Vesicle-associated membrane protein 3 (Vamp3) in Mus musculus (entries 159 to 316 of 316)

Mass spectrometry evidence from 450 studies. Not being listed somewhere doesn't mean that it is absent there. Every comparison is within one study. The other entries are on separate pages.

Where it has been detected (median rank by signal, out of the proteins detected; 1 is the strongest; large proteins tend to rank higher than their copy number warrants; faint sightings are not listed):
CD4+ T cells  #2600 of 6600 (6 studies, 1200 to 4400)
dentate gyrus  #2200 of 4700 (1 study)
distal colon  #2500 of 6000 (1 study)
subcutaneous white adipose tissue  #2500 of 5900 (2 studies, 2000 to 3000)
NIH-3T3 cells  #2400 of 5300 (6 studies, 1300 to 4500)
cancer-associated fibroblasts  #2400 of 5500 (1 study)
C2C12 cells  #2600 of 6100 (2 studies, 700 to 4400)
epididymal white adipose tissue  #2200 of 4400 (3 studies, 1100 to 3400)
AML cells  #2500 of 5600 (1 study)
Ba/F3 cells  #2200 of 4300 (2 studies, 1700 to 2700)
skin fibroblasts  #2500 of 5400 (1 study)
spleen B cells  #2600 of 5900 (2 studies, 2500 to 2800)
thoracic aorta  #3100 of 7900 (1 study)
kidney medullary cells  #2300 of 4200 (1 study)
immortalized bone marrow-derived macrophages  #2200 of 3900 (2 studies, 2100 to 2300)
induced regulatory T cells  #2100 of 3800 (1 study)
gastruloids  #2600 of 5500 (1 study)
CLU177 cells  #2300 of 4100 (1 study)
bone marrow pro/pre-B cells  #2300 of 4200 (1 study)
ileum  #2800 of 6100 (1 study)
ovary  #3200 of 7900 (1 study)
Th2 cells  #3100 of 7100 (1 study)
mIMCD-3 cells  #2600 of 5100 (2 studies, 1900 to 3300)
hippocampus  #2700 of 5400 (14 studies, middle half 260 to 3600)
olfactory bulb  #2700 of 5200 (2 studies, 1500 to 3900)
colon (Mus musculus with Citrobacter rodentium)  #2500 of 4700 (1 study)
preMegE bone marrow progenitors  #2400 of 4200 (1 study)
T cells  #2900 of 6100 (3 studies, 2500 to 3400)
cerebellum  #3000 of 6300 (4 studies, 490 to 4200)
gonadal adipose tissue  #3100 of 6400 (1 study)
IMG microglial cells  #3600 of 8100 (1 study)
embryonic stem cells  #2800 of 5000 (18 studies, middle half 1900 to 3000)
liver  #3000 of 5500 (28 studies, middle half 2500 to 3600)
lung fibroblasts  #3400 of 7100 (1 study)
NSC-34 cells  #3200 of 6300 (1 study)
blood myeloid cells  #3100 of 6000 (1 study)
naive CD8+ T cells  #2800 of 4700 (2 studies, 2700 to 2800)
spinal cord  #2400 of 3500 (3 studies, 1900 to 3400)
fibroblasts  #3200 of 6400 (2 studies, 1500 to 5000)
activated splenocytes  #2900 of 5000 (1 study)
marginal zone B cells  #2900 of 4900 (1 study)
splenic marginal zone B cells  #2900 of 4900 (1 study)
striatum  #3000 of 5200 (4 studies, 370 to 3600)
cortical neurons  #3300 of 6000 (1 study)
kidney tubules  #3400 of 6600 (1 study)
hepatoma cells  #4000 of 8600 (1 study)
hippocampal neurons  #3800 of 8000 (1 study)
intestinal crypts  #2800 of 4100 (1 study)
preCFU-E bone marrow progenitors  #2900 of 4400 (1 study)
retina  #3200 of 5300 (2 studies)
cortical astrocytes  #3600 of 6500 (1 study)
N9 microglia  #3500 of 6300 (1 study)
thymus  #4000 of 7800 (3 studies, 2300 to 4300)
activated B cells  #4200 of 7800 (2 studies, 2600 to 5800)
large intestine  #4100 of 7300 (1 study)
neuroblastoma tumor  #4600 of 8200 (2 studies, 2900 to 6300)
E0771 cells  #4000 of 6000 (1 study)
lung adenocarcinoma cells  #3800 of 5500 (1 study)
glomeruli  #5100 of 9700 (1 study)
lymph node T cells  #4600 of 7000 (1 study)
ML-1 cells  #4700 of 7000 (1 study)
MIN6 cells  #5400 of 8300 (1 study)
thalamus  #6000 of 8800 (1 study)

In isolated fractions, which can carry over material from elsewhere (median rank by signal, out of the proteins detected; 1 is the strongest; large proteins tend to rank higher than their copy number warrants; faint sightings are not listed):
brain microvessels, microvascular fragments  #160 of 9100 (1 study)
E0771 LM2 cells, plasma membrane  #180 of 3300 (1 study)
bone marrow-derived macrophages, phagosomes  #150 of 2100 (1 study)
splenic dendritic cells, plasma membrane  #150 of 1400 (1 study)
mesothelial cells, membranes  #350 of 6000 (1 study)
RAW264.7 cells, phagosomes  #270 of 2800 (1 study)
small intestinal epithelial cells, membranes  #500 of 6400 (1 study)
GT1-7 cells, light organelle pellet  #370 of 3500 (1 study)
B16-F1R2 cells, extracellular vesicles  #250 of 1500 (1 study)
lung, nuclear extract  #550 of 7400 (1 study)
B16-F10 cells, extracellular vesicles  #280 of 1500 (1 study)
B16-F1 cells, extracellular vesicles  #280 of 1500 (1 study)
bone marrow-derived dendritic cells, phagosomes  #360 of 2300 (1 study)
Neuro-2a cells, soluble fraction  #270 of 1300 (1 study)
TKE2 cells, extracellular vesicles  #260 of 1200 (1 study)
bone marrow, membranes  #800 of 8500 (1 study)
heart, membranes  #470 of 2700 (1 study)
GT1-7 cells, mitochondria  #550 of 3400 (1 study)
tail tendon, soluble fraction  #490 of 2600 (1 study)
splenic dendritic cells, intracellular compartment  #370 of 1500 (1 study)
embryonic fibroblasts, membranes  #600 of 3700 (1 study)
tail tendon, high salt/SDS extract  #340 of 1100 (1 study)
hepatic stellate cells, membranes  #730 of 3900 (1 study)
gonadal white adipocytes, culture medium  #1200 of 6900 (1 study)
spinal cord, insoluble fraction  #910 of 3800 (1 study)
intestinal organoids, mitochondria  #770 of 2700 (1 study)
dermal microvascular endothelial cells, extracellular vesicles  #890 of 3300 (1 study)
embryonic stem cells, nucleus  #1300 of 6700 (1 study)
brain endothelial cells, extracellular vesicles  #1200 of 4900 (1 study)
kidney, nuclear extract  #2100 of 7200 (1 study)

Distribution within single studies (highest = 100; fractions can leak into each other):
glomerular endothelial cells 100, podocytes 34, mesangial cells 22
lung 100, spleen 25, kidney 15, thymus 13
microglia 100, cultured microglia 76, BV-2 cells 22
lung 100, subcutaneous white adipose tissue 59, gonadal adipose tissue 57, stomach 45, down to brain 26
dorsal spinal cord 100, paw skin 69, sciatic nerve 53, dorsal root ganglion 43
fractions of 4T1 cells: blebbisomes 100, motile vesicles 76, 2800 g pellet 56, small extracellular vesicles 40, down to large extracellular vesicles 12

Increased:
TLR9 ligand added vs none, in Rock1 knockout B cells stimulated with anti-IgM and anti-CD40, in splenic CD23+ B cells from mice, purified and stimulated in vitro: 1.7-fold (n=4)
anti-CD40 (40 h) vs naive, in B cells purified from lymph nodes of adult C57BL/6 mice: 1.6-fold (n=3)
Fa2h knockout vs wild type, at 13 months of age, in myelin purified from brains of mice: 1.4-fold (n=3)
4 weeks vs 1 week of age, in brain of C57BL/6J mice: 2.9-fold (n=9)
12 weeks high-fat diet vs chow diet, in wild type, in brown adipose tissue of mice: 1.6-fold (n=4)
epiblast-like cells (48 h differentiation) vs naive embryonic stem cells, both wild type, in epiblast-like cells differentiated for 48 h from mouse J1 embryonic stem cells vs naive mouse J1 embryonic stem cells cultured in 2i/LIF: 2.2-fold (n=3)
day 4 neutrophils vs day 0 progenitors, control cells, in neutrophils differentiated from mouse Hoxb8 cells for 4 days vs mouse Hoxb8 cell-derived progenitors, before differentiation: 2-fold (n=3)
IL-4 vs untreated, in cultured primary mouse mast cells: 1.5-fold (n=4)
IgE and IL-4 vs untreated, in cultured primary mouse mast cells: 1.7-fold (n=4)
valinomycin with oleic acid vs valinomycin alone, in mouse NIH-3T3 fibroblasts: 2.9-fold (n=3)
Mfn2 knockout vs control, at 8 weeks, in YFP-high sorted Purkinje neurons of mice: 1.9-fold (n=3)
chronic hypoxia vs standard chow diet (normoxia), in right ventricle of adult mice: 2.7-fold (n=4)
zygotene vs leptotene spermatocytes, in sorted male germ cells from mouse testis: 2.1-fold (n=3)

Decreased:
8-cell embryo vs 4-cell embryo, in mouse oocytes and preimplantation embryos: 1.5-fold (n=3)
high-fat diet vs normal chow diet, in aorta arch of adult male Ldlr-/- mice: 1.5-fold (n=5)
LPS + IL-4 stimulation vs naive, in primary B cells from mouse lymph nodes, activated in culture: 1.5-fold (n=3)
leukemia with homozygous mutant IL7R vs control pro/pre-B cells, in sorted CD45-intermediate B220-intermediate IgM-negative pro- and pre-B cell precursors from bone marrow of mice: 2.3-fold (n=3)
T-cadherin siRNA vs control siRNA, in C2C12 mouse myotubes: 1.6-fold (n=4)
day 3 vs day 0 of reprogramming, CYLD-deficient, in mouse embryonic fibroblasts and early iPSC colonies during reprogramming with Yamanaka factors: 1.6-fold (n=3)
transfected Kdo2-lipid A (1 ng/mL, 24 h) vs untreated, in immortalized bone-marrow-derived macrophages from mice: 1.7-fold (n=3)
Pam3CSK4 priming then transfected Kdo2-lipid A vs untreated, in immortalized bone-marrow-derived macrophages from mice: 2-fold (n=3)
Pam3CSK4 priming then transfected lipid IVa vs untreated, in immortalized bone-marrow-derived macrophages from mice: 1.9-fold (n=3)
Slc33a1 knockout with empty vector vs Slc33a1 cDNA add-back, in Slc33a1 knockout KPK mouse lung cancer cells: 1.4-fold (n=3)
valinomycin vs vehicle, in mouse NIH-3T3 fibroblasts: 2.8-fold (n=3)
round spermatids vs late diplotene spermatocytes, in sorted male germ cells from mouse testis: 1.7-fold (n=3)
corneal abrasion (18 h) vs basal, in Pax6+/+ mice, in tears of adult female mice: 1.9-fold (n=5)

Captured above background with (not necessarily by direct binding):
FZD4-BioID pull-down vs GFP-BioID pull-down, in streptavidin pull-downs of V5-FZD4-BioID from mouse bEnd.3 brain endothelial cells vs streptavidin pull-downs of GFP-BioID from mouse bEnd.3 brain endothelial cells: 15-fold (n=2)
BACE1-BirA (24 h biotin) vs sham-transfected control (48 h biotin), in streptavidin pull-downs from mouse HT-22 hippocampal cells: quantified only in BACE1-BirA 24 h (n=3)
BACE1-BirA (48 h biotin) vs sham-transfected control (48 h biotin), in streptavidin pull-downs from mouse HT-22 hippocampal cells: quantified only in BACE1-BirA 48 h (n=3)

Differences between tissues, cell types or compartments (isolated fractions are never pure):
MoVes vs small EVs, in extracellular vesicles from mouse 4T1 breast cancer cells: 2.2-fold higher (n=3)
MoVes vs large EVs, in extracellular vesicles from mouse 4T1 breast cancer cells: 5.1-fold higher (n=3)
isolated brain endothelial cells vs full brain tissue, in Mus musculus: 5.8-fold higher (n=4)
GFP-positive interneurons vs GFP-negative cells, both from sham mice, in Mus musculus: 4.1-fold lower (n=6)
dorsal spinal cord vs dorsal root ganglia, in Mus musculus: 2.3-fold higher (n=6)
BFP-positive vs reporter-negative cells, in FACS-sorted cells from mouse embryonic stem cell-derived gastruloids: 2.3-fold lower (n=3)
kidney vs liver, ZT4, in Mus musculus nuclear extract: 1.7-fold higher (n=3)
kidney vs liver, ZT7, in Mus musculus nuclear extract: 2-fold higher (n=3)
lung vs kidney, in Mus musculus: 4.9-fold higher (n=3)
lung vs liver, in Mus musculus membranes: 38-fold higher (n=3)
lung vs liver, ZT7, in Mus musculus nuclear extract: 7-fold higher (n=3)
lung vs liver, ZT10, in Mus musculus nuclear extract: 9-fold higher (n=3)
mesangial cells vs endothelial cells, in Mus musculus: 4.4-fold lower (n=5)
podocytes vs endothelial cells, in Mus musculus: 2.8-fold lower (n=5)
epithelial cell-enriched fraction vs whole jejunum tissue, in Mus musculus: 2.6-fold higher (n=9)
exosomes vs parental cell lysate, in Mus musculus T-cell blasts: 9.4-fold higher (n=3)
thymus vs spleen, in Mus musculus: 2.1-fold lower (n=3)

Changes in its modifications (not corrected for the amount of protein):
S10 phosphorylation (P63024): insulin (100 nM, 10 min) vs no insulin, in control cells, in mouse 3T3-L1 adipocytes differentiated in culture: 4.3-fold lower (n=6)
S15 phosphorylation (P63024): chronic insulin vs untreated, both insulin-stimulated, in mouse 3T3-L1 adipocytes differentiated in culture: 1.5-fold higher (n=4)
S15 phosphorylation (P63024): TNF vs untreated, both insulin-stimulated, in mouse 3T3-L1 adipocytes differentiated in culture: 2-fold higher (n=4)
S2 phosphorylation (P63024): ruxolitinib and EPO vs EPO alone, wild-type JAK2, in mouse Ba/F3 pro-B cells expressing JAK2: quantified only in WT EPO (n=4)
S2 phosphorylation (UID43326): 1 Gy X-rays vs unirradiated, 5 min after irradiation, in mouse IB10 embryonic stem cells: 1.7-fold higher (n=6)
S48 phosphorylation (P63024): insulin stimulation vs no insulin, both untreated, in 3T3-L1 adipocytes differentiated in culture from fibroblasts: 3.9-fold higher (n=4)
S48 phosphorylation (P63024): insulin (100 nM, 10 min) vs no insulin, in control cells, in mouse 3T3-L1 adipocytes differentiated in culture: 3.6-fold higher (n=6)
S48 phosphorylation (P63024): insulin (100 nM, 10 min) vs no insulin, in dexamethasone-treated cells, in mouse 3T3-L1 adipocytes differentiated in culture: 4.5-fold higher (n=4)
S48 phosphorylation (P63024): insulin (100 nM, 10 min) vs no insulin, in TNF-treated cells, in mouse 3T3-L1 adipocytes differentiated in culture: 2.7-fold higher (n=4)
S48 phosphorylation (P63024): insulin (100 nM, 10 min) vs no insulin, in MPQ-treated cells, in mouse 3T3-L1 adipocytes differentiated in culture: 4.6-fold higher (n=4)
S48 phosphorylation (P63024): chronic insulin vs untreated, both insulin-stimulated, in mouse 3T3-L1 adipocytes differentiated in culture: 1.9-fold lower (n=4)
S48 phosphorylation (P63024): human ULK1 re-expression vs vector control, both starved in HBSS, in ULK1/ULK2 double knockout mouse embryonic fibroblasts: 4-fold higher (n=5)
S67 phosphorylation (P63024): human ULK1 re-expression vs vector control, both starved in HBSS, in ULK1/ULK2 double knockout mouse embryonic fibroblasts: 2.9-fold higher (n=5)